GAP1 (General amino-acid permease GAP1) in Saccharomyces cerevisiae [P19145]

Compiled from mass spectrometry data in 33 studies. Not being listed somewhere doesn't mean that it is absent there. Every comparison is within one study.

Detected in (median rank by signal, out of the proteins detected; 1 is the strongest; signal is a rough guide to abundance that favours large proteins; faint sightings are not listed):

* cultured cells [no. 1200 of 3600 (24 studies, middle half 700 to 1700)]

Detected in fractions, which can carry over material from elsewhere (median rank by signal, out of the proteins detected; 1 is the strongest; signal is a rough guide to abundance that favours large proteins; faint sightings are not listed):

* cultured cells, 24,000 g pellet [no. 300 of 3400 (1 study)]
* cultured cells, 12,000 g pellet [no. 320 of 3600 (1 study)]
* cultured cells, mitochondria [no. 550 of 3000 (1 study)]
* cultured cells, 6,000 g pellet [no. 740 of 4000 (1 study)]
* cultured cells, 78,000 g pellet [no. 650 of 2800 (1 study)]
* cultured cells, ER membranes, Elo3 immunoisolation [no. 600 of 2100 (1 study)]
* cultured cells, ER membranes, Rtn1 immunoisolation [no. 630 of 2300 (1 study)]
* cultured cells, 1,000 g pellet [no. 1100 of 3900 (1 study)]

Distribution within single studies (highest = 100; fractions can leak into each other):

* fractions of cultured cells: ER membranes, Rtn1 immunoisolation 100, carbonate-washed membranes 52, crude membranes 20, whole 5
* fractions of cultured cells: 24,000 g pellet 100, 12,000 g pellet 88, 6,000 g pellet 44, 1,000 g pellet 27, down to cytosol 1

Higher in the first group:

* nitrogen limitation (C/N 30) vs carbon limitation, in Saccharomyces cerevisiae chemostat cultures at dilution rate 0.2 per hour: 18-fold (n=2)
* nitrogen limitation (C/N 50) vs carbon limitation, in Saccharomyces cerevisiae chemostat cultures at dilution rate 0.2 per hour: 20-fold (n=2)
* nitrogen limitation (C/N 115) vs carbon limitation, in Saccharomyces cerevisiae chemostat cultures at dilution rate 0.2 per hour: 18-fold (n=2)
* heat stress (39 C) vs unstressed, supernatant fraction, in high-speed sedimentation fractions of cross-linked lysate of Saccharomyces cerevisiae cells expressing Myc-tagged Tpk3: 1.5-fold (n=3)
* ethanol vs glucose as carbon source, wild type, in Saccharomyces cerevisiae cells: quantified only in WT ethanol (n=4)
* oleate vs glucose as carbon source, in whole cells of Saccharomyces cerevisiae strain BY4741: 18-fold (n=4)
* glucose starvation in SC medium for 20 h vs exponential growth in glucose medium, in haploid Saccharomyces cerevisiae cells grown in SCD medium: 1.8-fold (n=4)

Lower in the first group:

* tunicamycin (4 h) vs untreated, in wild-type Saccharomyces cerevisiae cells grown in SCD medium: 5.1-fold (n=4)
* tunicamycin (4 h) vs untreated, in rpn4 deletion cells, in wild-type Saccharomyces cerevisiae cells grown in SCD medium: 2.7-fold (n=4)
* spe1 deletion vs wild type, both under 6 h nitrogen starvation, in Saccharomyces cerevisiae BY4741 yeast cells: 1.7-fold (n=4)
* ubc4 deletion vs wild type, in exponentially growing Saccharomyces cerevisiae W303 cells in YEPD medium at 25 °C: 4.8-fold (n=3)
* 8 mM DTT (2 h) vs untreated, in whole-cell homogenate of Saccharomyces cerevisiae (strain SSY122) cells grown in SCD medium: 2.3-fold (n=3)
* 2 ug/ml tunicamycin (3 h) vs untreated, in whole-cell homogenate of Saccharomyces cerevisiae (strain SSY122) cells grown in SCD medium: 2.2-fold (n=3)
* prior heat shock vs no heat shock, 1 h glucose starvation, in haploid Saccharomyces cerevisiae cells grown in SCD medium: 2-fold (n=4)
* prior heat shock vs no heat shock, 20 h glucose starvation, in haploid Saccharomyces cerevisiae cells grown in SCD medium: 1.8-fold (n=4)
* prior heat shock vs no heat shock, 1 h glucose starvation with antimycin A, in haploid Saccharomyces cerevisiae cells grown in SCD medium: 1.8-fold (n=4)
* prior heat shock vs no heat shock, 20 h glucose starvation with antimycin A, in haploid Saccharomyces cerevisiae cells grown in SCD medium: 2.3-fold (n=4)

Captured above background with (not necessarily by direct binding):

* TurboID-HA-Emc6 streptavidin pull-down vs TurboID-HA-Sbh1 control, in streptavidin pull-downs from Saccharomyces cerevisiae cells expressing TurboID-HA-tagged proteins and grown with biotin: 2-fold (n=3)
* Mcm4-GFP pull-down vs untagged control, both untreated, in GFP-trap pull-downs from Saccharomyces cerevisiae W303 cells: 2.7-fold (n=4)
* microcystin-LR beads (rapamycin-treated cells) vs empty beads, in pull-downs from Saccharomyces cerevisiae cell lysates: 4.1-fold (n=3)

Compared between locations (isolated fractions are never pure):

* Elo3-isolated ER membranes vs whole cell lysate, in Saccharomyces cerevisiae cells expressing Elo3 bait grown in SCD complete medium: 17-fold higher (n=3)
* Rtn1-isolated ER membranes vs whole cell lysate, in Saccharomyces cerevisiae cells expressing Rtn1 bait grown in SCD complete medium: 16-fold higher (n=3)

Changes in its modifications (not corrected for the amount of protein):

* S5 phosphorylation (P19145): rapamycin for 1 h vs untreated, in npr1 deletion cells, in Saccharomyces cerevisiae cells grown in synthetic dextrose complete medium: 18-fold higher (n=3)
* S5 phosphorylation (P19145): nitrogen starvation vs exponential growth, wild type, in Saccharomyces cerevisiae wild-type cells grown in synthetic dextrose complete medium: 69-fold higher (n=6)
* S72 phosphorylation (P19145): rim15 deletion vs wild type, both treated with rapamycin for 1 h, in Saccharomyces cerevisiae cells grown in synthetic dextrose complete medium: 6.8-fold lower (n=3)
* S72 phosphorylation (P19145): rapamycin for 1 h vs untreated, in npr1 deletion cells, in Saccharomyces cerevisiae cells grown in synthetic dextrose complete medium: 16-fold higher (n=3)
* S72 phosphorylation (P19145): nitrogen starvation vs exponential growth, wild type, in Saccharomyces cerevisiae wild-type cells grown in synthetic dextrose complete medium: 5.6-fold higher (n=6)